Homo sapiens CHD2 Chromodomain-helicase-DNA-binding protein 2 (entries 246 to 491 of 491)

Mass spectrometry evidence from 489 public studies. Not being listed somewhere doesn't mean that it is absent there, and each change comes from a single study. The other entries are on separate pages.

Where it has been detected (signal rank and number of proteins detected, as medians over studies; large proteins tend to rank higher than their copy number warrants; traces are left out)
- trophoblast stem cells  no. 2900 of 4400 (1 study)
- acute myeloid leukemia cells  no. 2900 of 4300 (1 study)
- SK-MEL-147 cells  no. 3900 of 8000 (1 study)
- liver  no. 3500 of 6500 (2 studies, 3000 to 4000)
- OPM-2 cells  no. 4000 of 8100 (1 study)
- AML blasts  no. 3100 of 5000 (1 study)
- head and neck squamous cell carcinoma tumor  no. 4200 of 9200 (1 study)
- exocrine pancreas  no. 3600 of 6700 (1 study)
- MDA-MB-468 cells  no. 3600 of 6700 (3 studies, 3000 to 3800)
- tumor  no. 3500 of 6200 (1 study)
- medulloblastoma  no. 3900 of 7700 (2 studies, 3200 to 4600)
- mammary xenograft tumor (Homo sapiens with Mus musculus)  no. 4000 of 8100 (1 study)
- CD8+ CAR-T cells  no. 3600 of 6400 (1 study)
- A549 cells (Homo sapiens with Simian adenovirus Y25 with Severe acute respiratory syndrome coronavirus 2)  no. 3600 of 6400 (1 study)
- DLD-1 cells  no. 4000 of 7800 (4 studies, 1900 to 5100)
- lung adenocarcinoma cells  no. 3800 of 7100 (2 studies, 2500 to 5100)
- LPS141 cells  no. 3700 of 6600 (1 study)
- A549 cells (Homo sapiens with Human adenovirus C serotype 5)  no. 3400 of 5600 (1 study)
- iPSC-derived endothelial cells  no. 3700 of 6700 (1 study)
- prostate cancer organoids  no. 3800 of 7100 (1 study)
- U-87 MG cells  no. 4000 of 7900 (2 studies, 3900 to 4100)
- A549-ACE2 cells (Homo sapiens with Severe acute respiratory syndrome-related coronavirus)  no. 3400 of 5700 (1 study)
- Jurkat cells  no. 3900 of 7500 (7 studies, 1300 to 4900)
- Mast97 cells  no. 4300 of 8700 (1 study)
- prostate cancer cells  no. 4500 of 9600 (1 study)
- neurons  no. 3500 of 5800 (1 study)
- MV4-11 cells  no. 4000 of 7700 (2 studies, 2100 to 6000)
- cholangiocytes  no. 4000 of 7500 (1 study)
- synovial fibroblasts  no. 3600 of 6000 (1 study)
- HT-29 cells  no. 4000 of 7500 (5 studies, 1500 to 5000)
- JeKo-1 cells  no. 3400 of 5500 (1 study)
- intestinal epithelial cell monolayers  no. 3400 of 5500 (1 study)
- SNU-423 cells  no. 3800 of 6600 (1 study)
- peripheral blood leukemia cells  no. 3500 of 5600 (2 studies, 3400 to 3600)
- LNCaP cells  no. 3700 of 6300 (5 studies, 2500 to 4000)
- colon goblet cells  no. 3800 of 6800 (1 study)
- neural progenitor cells  no. 4000 of 7300 (3 studies, 2800 to 4400)
- KMS-34 cells  no. 3200 of 4700 (1 study)
- double-positive cells  no. 3500 of 5800 (1 study)
- iPSC-derived midbrain progenitor cells  no. 3800 of 6700 (1 study)
- BT40 cells  no. 3200 of 4600 (1 study)
- hepatocytes  no. 3400 of 5200 (1 study)
- NT2-D1 cells  no. 3300 of 4800 (1 study)
- HEK293T cells  no. 4000 of 7300 (16 studies, middle half 2700 to 4800)
- endothelial colony forming cells  no. 4300 of 8300 (1 study)
- cardiac organoids  no. 3800 of 6600 (1 study)
- BE(2)-C cells  no. 4100 of 7400 (1 study)
- RKO cells  no. 4000 of 7000 (3 studies, 3500 to 4400)
- GP2d cells  no. 3900 of 6700 (1 study)
- OVCAR-8 cells  no. 3800 of 6300 (2 studies, 3600 to 3900)
- OVCAR-3 cells  no. 4500 of 8700 (2 studies, 3900 to 5000)
- SNU-C5 cells (Homo sapiens with Escherichia coli)  no. 4600 of 9100 (1 study)
- SK-MEL-2 cells  no. 4300 of 8000 (1 study)
- LP-1 cells  no. 4400 of 8100 (1 study)
- keratinocytes  no. 3400 of 4900 (1 study)
- liver sinusoidal endothelial cells  no. 4000 of 6800 (1 study)
- pancreatic cancer cells  no. 3900 of 6300 (3 studies, 1900 to 4200)
- bone marrow mesenchymal stromal cells  no. 3800 of 5800 (1 study)
- SNU-C5 cells  no. 4400 of 8000 (1 study)
- aortic smooth muscle cells  no. 3600 of 5300 (1 study)
- U2OS cells  no. 4200 of 7400 (7 studies, 1500 to 5100)
- NB1 cells  no. 4500 of 8300 (2 studies, 3600 to 5500)
- metastatic pancreatic ductal adenocarcinoma tumor  no. 4100 of 7000 (1 study)
- umbilical vein endothelial cells  no. 3800 of 5900 (3 studies, 78 to 4100)
- iPSC-derived macrophages  no. 3600 of 5300 (1 study)
- A431 cells  no. 4400 of 8000 (2 studies, 4200 to 4700)
- pericytes  no. 4000 of 6500 (1 study)
- HAP1 cells  no. 4200 of 7200 (8 studies, middle half 3800 to 4900)
- OE33 cells  no. 3700 of 5500 (1 study)
- pancreatic tumor  no. 4600 of 8200 (2 studies, 4100 to 5000)
- 1BR3-hTERT cells  no. 4300 of 7400 (1 study)
- MEG-01 cells  no. 4300 of 7300 (2 studies, 3900 to 4800)
- ovarian tumor  no. 4200 of 6800 (2 studies, 4100 to 4400)
- placenta barrier model  no. 4300 of 7000 (1 study)
- A375 cells  no. 4600 of 8000 (5 studies, 2700 to 5400)
- LS174T cells  no. 4000 of 6000 (1 study)
- mobilized peripheral blood CD34+ cells  no. 4700 of 8300 (1 study)
- NCI-H2030 cells  no. 4100 of 6200 (1 study)
- OECM-1 cells  no. 4200 of 6700 (1 study)
- A549-hACE2 cells  no. 4200 of 6700 (1 study)
- brain  no. 4100 of 6300 (1 study)
- U1 cells (Homo sapiens with Human immunodeficiency virus 1)  no. 4200 of 6400 (1 study)
- A549-hACE2 cells (Homo sapiens with Severe acute respiratory syndrome coronavirus 2)  no. 4300 of 6700 (1 study)
- articular chondrocytes  no. 4500 of 7200 (1 study)
- pericytes (Homo sapiens with Severe acute respiratory syndrome coronavirus 2)  no. 4300 of 6500 (1 study)
- liver spheroids  no. 4100 of 5900 (1 study)
- iPSC-derived dopaminergic neurons  no. 5100 of 8800 (1 study)
- H460 cells  no. 4400 of 6500 (1 study)
- pericytes (Homo sapiens with Human immunodeficiency virus 1 with Severe acute respiratory syndrome coronavirus 2)  no. 4400 of 6500 (1 study)
- BLM cells  no. 4800 of 7700 (1 study)
- HEK293 Flp-In cells  no. 5000 of 8400 (1 study)
- colorectal tumor  no. 4900 of 8000 (2 studies, 4100 to 5700)
- patient-derived tumoroids  no. 4500 of 6600 (1 study)
- HFF-1 cells  no. 4700 of 7200 (2 studies, 3600 to 5800)
- leukemic stem/progenitor cells  no. 4900 of 7800 (1 study)
- NCI-H1975 cells  no. 5000 of 7900 (1 study)
- HMy2.C1R cells  no. 5000 of 7700 (1 study)
- PANC-1 cells  no. 5200 of 8400 (3 studies, 1900 to 5200)
- hTERT RPE-1 cells  no. 5100 of 7800 (2 studies, 4400 to 5700)
- KM12C cells  no. 4700 of 6800 (1 study)
- OV81.2 cells  no. 4900 of 7200 (1 study)
- synovial membrane  no. 4800 of 7000 (1 study)
- melanoma  no. 5000 of 7400 (2 studies, 4900 to 5100)
- T-REx-293 cells  no. 6000 of 8900 (1 study)

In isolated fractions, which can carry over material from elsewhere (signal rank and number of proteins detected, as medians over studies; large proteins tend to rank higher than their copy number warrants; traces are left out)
- Huh7 cells, nucleus  no. 330 of 4200 (1 study)
- RPE1 cells, chromatin  no. 370 of 4600 (1 study)
- T47D cells, mitochondria  no. 260 of 2100 (1 study)
- MDA-MB-231 cells, mitochondria  no. 330 of 2100 (1 study)
- MCF-12F cells, mitochondria  no. 500 of 2100 (1 study)
- HEK293 cells, polysome fractions 11-20  no. 530 of 2300 (1 study)
- AMO-1 cells, cell surface  no. 600 of 2600 (1 study)
- ARH-77 cells, cell surface  no. 600 of 2500 (1 study)
- RPMI 8226 cells, cell surface  no. 770 of 3400 (1 study)
- fibroblasts, nucleus  no. 1100 of 6600 (1 study)
- fibroblasts, nucleus (Homo sapiens with Murine respirovirus)  no. 1200 of 6600 (1 study)
- H1299 cells, nuclear inclusions  no. 830 of 3300 (1 study)
- HCT116 cells, nucleus  no. 950 of 3700 (2 studies, 530 to 1400)
- L363 cells, cell surface  no. 870 of 3000 (1 study)
- HEK293 cells, chromatin  no. 1200 of 4500 (1 study)
- HEK293T cells, microsomes  no. 1500 of 6400 (1 study)
- HEK293F cells, nucleus  no. 1500 of 5100 (1 study)

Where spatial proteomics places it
- nucleus  NCI-H1568 cells, NCI-H1975 cells, NCI-H2009 cells, NCI-H727 cells, U2OS cells, liver, HEK293 cells, iNeurons
- nucleus, including nucleolus  HCC827 cells, MCF7 cells, NCI-H322 cells, U251 cells
- chromatin  THP-1 cells, A549 cells

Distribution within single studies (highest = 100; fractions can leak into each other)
- HCC2157 cells 100, HCC1937 cells 71, HCC1599 cells 66, SUM185PE cells 65, down to BT-549 cells 52
- induced pluripotent stem cells 100, HT-29 cells 96, RKO cells 34
- KG-1a cells 100, MOLM-13 cells 95, THP-1 cells 83, PLB-985 cells 79, down to OCI-AML2 cells 28
- SU.86.86 cells 100, KYSE-270 cells 54, COR-L24 cells 48, TT cells 45
- K562 cells 100, LPS141 cells 94, MCF7 cells 88, SK-MEL-147 cells 80, down to NCI-H1975 cells 44
- HPAC cells 100, AsPC-1 cells 89, PANC-1 cells 43, Panc 10.05 cells 22, down to SW1990 cells 10
- NBL-S cells 100, SH-SY5Y cells 83, NLF cells 47
- fractions of neural stem cells: nucleus 100, whole 16, cytosol 8

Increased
- human cerebral organoids derived from stem cells; day 25 vs day 0 of differentiation: 1.4-fold (n=4)
- human HEK cells with inducible His-tagged SPG7; doxycycline-induced SPG7 E409Q vs uninduced (DMSO): 1.5-fold (n=5)
- human HEK293T cells; chronic heat stress 39 °C for 1 day vs 37 °C, Hsp90α knockout: 1.6-fold (n=3)
- human HEK293T cells; cPDS vs untreated: 1.6-fold (n=5)
- human HFF-1 foreskin fibroblasts; HCMV infection (72 h) vs mock, in wild-type cells: 2.2-fold (n=4)
- human HFF-1 foreskin fibroblasts; HCMV infection (48 h) vs mock, in ZAP knockout cells: 1.5-fold (n=4)
- human HFF-1 foreskin fibroblasts; HCMV infection (72 h) vs mock, in ZAP knockout cells: 1.7-fold (n=4)
- human HMC3 microglial cells; Torin2 (24 h) vs DMSO: 1.7-fold (n=3)
- human HT-29 colorectal adenocarcinoma cells; 25 µM mitragynine (24 h) vs DMSO vehicle: 1.5-fold (n=5)
- human HT-29 colorectal adenocarcinoma cells; 50 µM mitragynine (24 h) vs DMSO vehicle: 2.8-fold (n=5)
- human induced pluripotent stem cells 201B7 vs human dermal fibroblasts HDF1388 in culture; iPSC 201B7 vs parental dermal fibroblasts: 2.1-fold (n=3)
- human KOLF2.1J iPSCs differentiated into neurons in culture; day 7 of neuronal differentiation vs undifferentiated iPSCs: 1.8-fold (n=5)
- human NGN3-inducible iPSC-derived neurons (NGN3m line) differentiated in culture; day 5 vs day 0 of doxycycline-induced NGN3 differentiation: 2-fold (n=3)
- human NGN3-inducible iPSC-derived neurons (NGN3m line) differentiated in culture; day 5 vs day 3 of doxycycline-induced NGN3 differentiation: 2-fold (n=3)
- human Ff-I01 iPSCs differentiated into hepatocyte-like cells in 2D culture; day 4 of differentiation vs day 0 iPSCs: 1.8-fold (n=2)
- human Ff-I01 iPSCs differentiated into hepatocyte-like cells in 2D culture; day 7 of differentiation vs day 0 iPSCs: 2-fold (n=3)
- human Ff-I01 iPSCs differentiated into hepatocyte-like cells in 2D culture; day 9 of differentiation vs day 0 iPSCs: 2-fold (n=3)
- human Ff-I01 iPSCs differentiated into hepatocyte-like cells in 2D culture; day 11 of differentiation vs day 0 iPSCs: 2.1-fold (n=3); this study has 2 more such comparisons
- human K562 cells with SNORD127 gene inactivated; PMA vs untreated, in SNORD127-inactivated cells: 3.2-fold (n=3)
- human K562 cells with SNORD98 gene inactivated; PMA vs untreated, in SNORD98-inactivated cells: 3-fold (n=4)
- human K562 cells with SNORD91A gene inactivated; PMA vs untreated, in SNORD91A-inactivated cells: 4.1-fold (n=4)
- early-stage non-small cell lung cancer tumours; large cell neuroendocrine carcinoma vs adenocarcinoma: 1.4-fold (n=10)
- human SH-SY5Y neuroblastoma cells; differentiated vs undifferentiated, wild type: 1.7-fold (n=3)
- human SH-SY5Y neuroblastoma cells; differentiation for 10 days vs undifferentiated, wild type: 1.6-fold (n=3)
- human U1 promonocytic cells latently infected with HIV-1; DON vs untreated: 1.4-fold (n=3)
- human U1 promonocytic cells latently infected with HIV-1; DON plus prostratin vs untreated: 1.5-fold (n=3)
- human U937 promonocytic cells; DON vs untreated: 1.5-fold (n=3)
- human U937 promonocytic cells; DON plus prostratin vs untreated: 1.5-fold (n=3)

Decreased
- human 22Rv1 prostate cancer cells vs human RWPE-1 benign prostate epithelial cells; 22Rv1 prostate cancer cells vs benign RWPE-1 cells, both in MEM: 2-fold (n=3)
- human ASC/TERT1 adipose-derived mesenchymal stem cells carrying an empty vector; osteogenic induction for 14 days vs growth medium (day 0), mock control cells: 1.6-fold (n=3)
- human ASC/TERT1 adipose-derived mesenchymal stem cells carrying a control shRNA vector; osteogenic induction for 14 days vs growth medium (day 0), control shRNA cells: 1.8-fold (n=3)
- primary B cells isolated from human peripheral blood and cultured; EBV infection (4 days) vs uninfected: 1.6-fold (n=3)
- primary B cells isolated from human peripheral blood and cultured; EBV infection (7 days) vs uninfected: 1.5-fold (n=3)
- primary B cells isolated from human peripheral blood and cultured; EBV infection (14 days) vs uninfected: 1.4-fold (n=3)
- cultured human cells; STM METTL3 inhibitor vs DMSO: 1.3-fold (n=4)
- H9 human embryonic stem cells differentiating into induced neurons by NGN2 induction; day 1 vs day 0 of neuronal differentiation: 1.5-fold (n=2)
- H9 human embryonic stem cells differentiating into induced neurons by NGN2 induction; day 2 vs day 0 of neuronal differentiation: 1.8-fold (n=2)
- H9 human embryonic stem cells differentiating into induced neurons by NGN2 induction; day 4 vs day 0 of neuronal differentiation: 2-fold (n=2)
- H9 human embryonic stem cells differentiating into induced neurons by NGN2 induction; day 6 vs day 0 of neuronal differentiation: 1.9-fold (n=2); this study has 3 more such comparisons
- human iPSC-derived cardiomyocytes; day 60 vs day 5 of maturation, wild type: 3.5-fold (n=3)
- human iPSC-derived cardiomyocytes; day 60 vs day 5 of maturation, cTnC D65A mutant: 3-fold (n=3)
- human jejunal enteroids derived from adult stem cells; apical-out suspension culture vs Matrigel culture, both in differentiation medium for 6 days: 4-fold (n=4)
- human K029A melanoma cells; chronic BRAF-inhibitor resistant vs parental, both DMSO-treated: 1.8-fold (n=3)
- RNA-crosslinked protein interphase (OOPS) from human KU812 cells; RUNX1 depletion vs control: 1.7-fold (n=3)
- human LNCaP prostate cancer cells vs human RWPE-1 benign prostate epithelial cells; LNCaP prostate cancer cells vs benign RWPE-1 cells, both in MEM: 2.6-fold (n=3)
- human pancreatic ductal adenocarcinoma cells; sotorasib (5 days) vs DMSO: 1.5-fold (n=3)
- human PC3 prostate cancer cells vs human RWPE-1 benign prostate epithelial cells; PC3 prostate cancer cells vs benign RWPE-1 cells, both in MEM: 1.6-fold (n=3)
- human RD embryonal rhabdomyosarcoma cells; STAU1 knockdown vs control: 2-fold (n=3)
- human ReNcell neural stem cells differentiated into neurons; day 18 vs day 0 of neuronal induction, 2D culture: 1.5-fold (n=2)

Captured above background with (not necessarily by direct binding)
- GFP pull-downs from chromatin-enriched fractions of human cells; GFP-ELOF1 pull-down vs GFP alone, after UV: quantified only in ELOF1 UV (n=4)
- GFP pull-downs from chromatin-enriched fractions of human cells; mutant GFP-ELOF1 pull-down vs GFP alone, after UV: quantified only in ELOF1 mutant UV (n=4)
- anti-FLAG pull-downs from human DU145 cells; SpCas9-Flag pull-down vs negative control pull-down: 2.5-fold (n=3)
- anti-GFP chromatin pull-downs from human HEK293T cells with doxycycline-induced GFP-tagged protein; ZBTB11-GFP pull-down vs GFP alone: quantified only in ZBTB11-GFP (n=2)
- native mononucleosome chromatin immunoprecipitates from human HEK293T cells; VPS72 antibody IP vs GFP antibody IP: quantified only in VPS72 IP (n=2)
- anti-CHD1 RIME pull-downs of cross-linked chromatin from human prostate cancer cells vs anti-IgG RIME pull-downs of cross-linked chromatin from human prostate cancer cells; CHD1 pull-down vs IgG control: quantified only in CHD1 IP (n=2)
- streptavidin pull-downs of biotinylated proteins from human RPE1 cells stably expressing mCherry-p62; miniTurbo-mCherry-p62 proximity labelling vs mCherry-p62 without miniTurbo: 2.1-fold (n=4)
- anti-EdU/streptavidin pull-downs of repaired chromatin from hTert-immortalised human skin fibroblasts; UVC-irradiated EdU-labelled vs non-irradiated EdU-labelled: 5.5-fold (n=3)
- anti-GFP pull-downs from human U2OS cells; GFP-TPX2 pull-down vs GFP alone: quantified only in GFP-TPX2 (n=3)

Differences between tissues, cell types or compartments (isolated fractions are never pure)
- Homo sapiens CD4+ T cells; nucleus vs cytosol, resting cells: 6.1-fold higher (n=3)
- Homo sapiens foreskin fibroblasts; nuclear vs cytoplasmic fraction, mock-infected: quantified only in Nucleus mock (n=3)
- Homo sapiens HEK293F cells; nuclear fraction vs cytoplasmic fraction: quantified only in nucleus input (n=4)
- Homo sapiens; HUVECs vs iPSCs: 2-fold lower (n=3)
- human neural stem cells; nucleus vs whole cell input: 6.1-fold higher (n=4)
- human neural stem cells; nucleus vs cytosol: 13-fold higher (n=4)
- Homo sapiens; RKO cells vs iPSCs: 3-fold lower (n=3)
- Homo sapiens skeletal muscle; type II vs type I fibers, before training: 7.9-fold lower (n=12)
- Homo sapiens skeletal muscle; type II vs type I fibers, before training: 4.9-fold lower (n=12)

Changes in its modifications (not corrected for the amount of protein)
- K1508 acetylation (O14647): human HAP1 cells; HDAC3 knockout with catalytically inactive HDAC3 vs wild type: 1.3-fold higher (n=3)
- K462 acetylation (O14647): human HAP1 cells; HDAC3 knockout with catalytically inactive HDAC3 vs wild type: 1.3-fold higher (n=3)
- S1085 phosphorylation (O14647): human pancreatic ductal adenocarcinoma cells; copanlisib (24 h) vs vehicle control (24 h): 1.5-fold higher (n=3)
- S1085 phosphorylation (O14647): human pancreatic ductal adenocarcinoma cells; copanlisib plus subasumstat (24 h) vs vehicle control (24 h): 1.5-fold higher (n=3)
- S1085 and/or T1089 phosphorylation (O14647): human retinal pigment epithelial cells; USP7 inhibitor (2 h) vs untreated: 1.4-fold lower (n=3)
- S1085 and/or T1089 phosphorylation (O14647): human retinal pigment epithelial cells; USP7 inhibitor (4 h) vs untreated: 1.4-fold lower (n=2)
- S1085 and/or T1089 phosphorylation (O14647): human retinal pigment epithelial cells; okadaic acid vs untreated: 1.6-fold lower (n=3)
- S1087 phosphorylation (O14647): human pancreatic ductal adenocarcinoma cells; copanlisib plus subasumstat (24 h) vs vehicle control (24 h): 1.5-fold higher (n=3)
- S1087 phosphorylation (O14647): human pluripotent stem cells differentiating into cerebral organoids; 8 days vs 0 min of differentiation: 1.6-fold lower (n=4)
- S1091 phosphorylation (O14647): human pancreatic ductal adenocarcinoma cells; copanlisib (24 h) vs vehicle control (24 h): 2-fold higher (n=3)
- S1091 phosphorylation (O14647): human pancreatic ductal adenocarcinoma cells; copanlisib plus subasumstat (24 h) vs vehicle control (24 h): 2.1-fold higher (n=3)
- S129 phosphorylation (O14647): human pancreatic ductal adenocarcinoma cells; copanlisib (24 h) vs vehicle control (24 h): 1.6-fold higher (n=3)
- S129 phosphorylation (O14647): human pancreatic ductal adenocarcinoma cells; copanlisib plus subasumstat (24 h) vs vehicle control (24 h): 1.6-fold higher (n=3)
- S130 phosphorylation (O14647): human NCI-H358 lung cancer cells; MRTX1257 (24 h) vs DMSO: 1.7-fold higher (n=4)
- S130 phosphorylation (O14647): human pancreatic ductal adenocarcinoma cells; copanlisib (24 h) vs vehicle control (24 h): 1.8-fold higher (n=3)
- S130 phosphorylation (O14647): human pancreatic ductal adenocarcinoma cells; copanlisib plus subasumstat (24 h) vs vehicle control (24 h): 1.8-fold higher (n=3)
- S132 phosphorylation (O14647): human pancreatic ductal adenocarcinoma cells; copanlisib (24 h) vs vehicle control (24 h): 1.7-fold higher (n=3)
- S132 phosphorylation (O14647): human pancreatic ductal adenocarcinoma cells; copanlisib plus subasumstat (24 h) vs vehicle control (24 h): 1.7-fold higher (n=3)
- S134 phosphorylation (O14647): human pancreatic ductal adenocarcinoma cells; copanlisib (24 h) vs vehicle control (24 h): 1.7-fold higher (n=3)
- S134 phosphorylation (O14647): human pancreatic ductal adenocarcinoma cells; copanlisib plus subasumstat (24 h) vs vehicle control (24 h): 1.7-fold higher (n=3)
- S136 phosphorylation (O14647): human pancreatic ductal adenocarcinoma cells; copanlisib plus subasumstat (24 h) vs vehicle control (24 h): 1.5-fold higher (n=3)
- S1364 phosphorylation (O14647): human SH-SY5Y neuroblastoma cells, serum-starved for 4 h; 1Ins analog (10 nM, 15 min) vs unstimulated: 3.3-fold higher (n=6)
- S1364 phosphorylation (O14647): human SU-DHL-4 cells; additional 10% serum (10 min) vs untreated: 100-fold lower (n=4)
- S1364 phosphorylation (O14647): human SW-480 colorectal adenocarcinoma cells; LB-100 (4 µM, 12 h) vs untreated: 1.6-fold lower (n=4)
- S1364 and/or S1365 phosphorylation (O14647): human skin-derived mast cells cultured from skin; SCF (8 min) vs untreated: 3.8-fold higher (n=3)
- S1364 and/or S1365 phosphorylation (O14647): human skin-derived mast cells cultured from skin; SCF (30 min) vs untreated: 5.9-fold higher (n=3)
- S1364 and/or S1365 phosphorylation (O14647): human skin-derived mast cells cultured from foreskin tissue; SCF (8 min) vs untreated: 3.8-fold higher (n=3)
- S1364 and/or S1365 phosphorylation (O14647): human skin-derived mast cells cultured from foreskin tissue; SCF (30 min) vs untreated: 5.9-fold higher (n=3)
- S1365 phosphorylation (O14647): human OVCAR5 ovarian cancer cells; cisplatin for 24 h vs untreated, V5 control cells: 1.9-fold higher (n=4)
- S1369 phosphorylation (O14647): human OVCAR5 ovarian cancer cells; cisplatin for 24 h vs untreated, V5 control cells: quantified only in V5 cisplatin 24h (n=4)
- S1369 phosphorylation (O14647): human OVCAR5 ovarian cancer cells; cisplatin for 24 h vs untreated, V5-CT45 cells: 4.7-fold higher (n=4)
- S1373 phosphorylation (O14647): human OVCAR5 ovarian cancer cells; cisplatin for 24 h vs untreated, V5 control cells: 4.7-fold higher (n=4)
- S1373 phosphorylation (O14647): human OVCAR5 ovarian cancer cells; cisplatin for 24 h vs untreated, V5-CT45 cells: 5.2-fold higher (n=4)
- S1728 phosphorylation (O14647): human BT-474 cells; 10% serum (10 min) vs untreated: 1.8-fold higher (n=4)
- S1728 phosphorylation (O14647): human cardiac myocytes (HCM) in culture; 10% serum (10 min) vs untreated: 7.3-fold higher (n=4)
- S1728 phosphorylation (O14647): human DLD-1 cells; 10% serum (10 min) vs untreated: 1.8-fold higher (n=4)
- S1728 phosphorylation (O14647): human NCI-H358 lung cancer cells; MRTX1257 (24 h) vs DMSO: 1.3-fold lower (n=4)
- S1728 phosphorylation (O14647): human ML-1 cells; 10% serum (10 min) vs untreated: 1.5-fold higher (n=4)
- S1728 phosphorylation (O14647): human SU-DHL-4 cells; additional 10% serum (10 min) vs untreated: 3.7-fold higher (n=4)
- S1789 phosphorylation (O14647): human T24 bladder cancer cells; hypoxia and glucose deprivation vs normoxia and glucose-replete: 2.1-fold lower (n=3)
- S1795 and/or S1801 phosphorylation (O14647): human foreskin fibroblast HFF-1 cells; monkeypox virus infection (24 h) vs mock: 3.5-fold lower (n=5)
- S1799 and/or S1801 phosphorylation (O14647): differentiated human SGBS adipocytes at day 12; 2 µM rosiglitazone vs solvent control: 2.6-fold lower (n=4)
- S1801 and/or S1807 phosphorylation (O14647): human PANC-1 pancreatic carcinoma cells; vvDD-IL2 vaccinia virus infection vs mock: 1.7-fold lower (n=4)
- S1807 phosphorylation (O14647): human NCI-H358 lung cancer cells; MRTX1257 (24 h) vs DMSO: 1.4-fold higher (n=4)
- S1807 phosphorylation (O14647): human foreskin fibroblast HFF-1 cells; monkeypox virus infection (24 h) vs mock: 5.3-fold lower (n=5)
- S207 and/or S208 phosphorylation (O14647): human pancreatic ductal adenocarcinoma cells; copanlisib (24 h) vs vehicle control (24 h): 1.6-fold higher (n=3)
- S207 and/or S208 phosphorylation (O14647): human pancreatic ductal adenocarcinoma cells; copanlisib plus subasumstat (24 h) vs vehicle control (24 h): 1.6-fold higher (n=3)